Yars – Tyrosine--tRNA ligase, Cricetulus griseus

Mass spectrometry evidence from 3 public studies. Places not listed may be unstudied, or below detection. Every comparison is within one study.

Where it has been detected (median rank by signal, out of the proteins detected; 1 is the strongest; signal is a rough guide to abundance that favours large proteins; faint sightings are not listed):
• CHO cells: rank 340 of 1100 (1 study)
• CHO-K1 cells: rank 380 of 820 (2 studies, 380 to 390)

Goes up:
• day 7 vs day 3 of fed-batch cultivation, in CHO-K1 cells from 2 L bioreactor fed-batch cultivations: 2-fold (n=3)

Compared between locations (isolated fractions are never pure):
• small extracellular vesicles vs soluble host cell protein, late death phase, in Cricetulus griseus CHO-K1 cells: quantified only in EV late death (n=2)